Small molecules in blood serum of adolescents from Ecuadorian floricultural communities (HILIC, positive mode)

Serum was collected from 12- to 17-year-olds in a prospective cohort living in flower-growing communities of Pedro Moncayo County, Ecuador. The cohort studies how exposure to pesticides and to perfluoroalkyl and polyfluoroalkyl substances (PFAS) relates to neurobehaviour and to adrenal and sex hormones. Metabolites were measured by untargeted high-resolution mass spectrometry after hydrophilic-interaction chromatography in positive ion mode, which favours polar compounds such as amino acids, carnitines and nitrogenous bases.

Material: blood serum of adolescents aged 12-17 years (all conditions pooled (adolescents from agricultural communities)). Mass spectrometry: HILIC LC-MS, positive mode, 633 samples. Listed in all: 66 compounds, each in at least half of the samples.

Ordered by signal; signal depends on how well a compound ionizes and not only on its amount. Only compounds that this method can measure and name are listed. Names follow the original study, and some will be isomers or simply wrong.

1. Tryptophan
2. Creatinine
3. Phenylalanine
4. CAR 2:0
5. Carnitine	seen in 631 of 633
6. Creatine	seen in 632 of 633
7. Tyrosine
8. Glutamine	seen in 623 of 633
9. Hypoxanthine	seen in 630 of 633
10. Phenylpyruvic acid
11. CAR 12:0	seen in 631 of 633
12. Kynurenine
13. Methionine
14. Indole
15. Sphinganine	seen in 502 of 633
16. Bilirubin	seen in 627 of 633
17. Caffeine	seen in 482 of 633
18. Citrulline	seen in 631 of 633
19. Benzoic acid
20. Biliverdin	seen in 631 of 633
21. gamma-Linolenic acid	seen in 632 of 633
22. Glutamic acid	seen in 598 of 633
23. 5-Hydroxyindoleacetic acid
24. Oleic acid	seen in 601 of 633
25. Uric acid	seen in 626 of 633
26. Urocanic acid	seen in 622 of 633
27. Linoleic acid	seen in 628 of 633
28. Cortisol	seen in 632 of 633
29. Nicotinamide	seen in 623 of 633
30. Cystine	seen in 599 of 633
31. Indoleacetaldehyde	seen in 589 of 633
32. Uracil	seen in 632 of 633
33. Guanidoacetic acid	seen in 628 of 633
34. Hippuric acid	seen in 626 of 633
35. Palmitoleic acid	seen in 620 of 633
36. 3-Hydroxyanthranilic acid	seen in 624 of 633
37. Indoleacetic acid	seen in 620 of 633
38. Indole-3-acetamide
39. Salsolinol	seen in 630 of 633
40. Methyl indole-3-acetate	seen in 557 of 633
41. Glycocholic acid	seen in 504 of 633
42. Pantothenic acid	seen in 616 of 633
43. Cytosine	seen in 632 of 633
44. Dethiobiotin	seen in 632 of 633
45. Lipoamide	seen in 620 of 633
46. Phenylacetic acid	seen in 630 of 633
47. N-Acetylleucine
48. Dihydrouracil
49. 25-Hydroxycholesterol	seen in 559 of 633
50. 2-Hydroxypyridine	seen in 631 of 633
51. Serotonin	seen in 475 of 633
52. Cortexolone	seen in 561 of 633
53. 3-Methoxytyramine	seen in 622 of 633
54. Adenine	seen in 630 of 633
55. Thyroxine	seen in 631 of 633
56. Serine	seen in 585 of 633
57. Quinaldic acid
58. Pyridoxal	seen in 632 of 633
59. N-Acetylasparagine	seen in 621 of 633
60. Phenylethylamine	seen in 623 of 633
61. Benzylamine	seen in 630 of 633
62. Xanthine	seen in 555 of 633
63. 2-Oxobutanoic acid	seen in 574 of 633
64. Cystathionine	seen in 535 of 633
65. Aspartic acid	seen in 380 of 633
66. Melatonin	seen in 373 of 633

Aromatic amino acids, creatinine, creatine, carnitine and acetylcarnitine lead the list, as expected for circulating polar metabolites. Tryptophan breakdown products (kynurenine, 3-hydroxyanthranilic acid, 5-hydroxyindoleacetic acid, indoleacetic acid) are detected alongside diet- and microbe-derived compounds such as caffeine and hippuric acid. Names were assigned by accurate mass, so isomers cannot always be told apart.